# LOC_Os03g11530 Purple acid phosphatase in Oryza sativa

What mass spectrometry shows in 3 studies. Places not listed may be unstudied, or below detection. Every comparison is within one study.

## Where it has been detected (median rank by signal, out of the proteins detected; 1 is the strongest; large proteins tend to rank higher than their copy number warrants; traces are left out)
- shoot (Oryza sativa with Rhizoctonia solani) | no. 1200 of 4300 (1 study)
- shoot | no. 1200 of 4300 (1 study)
- leaf | no. 1500 of 4600 (2 studies, 1200 to 1800)
- leaf (Oryza sativa with Magnaporthe oryzae) | no. 1300 of 2300 (1 study)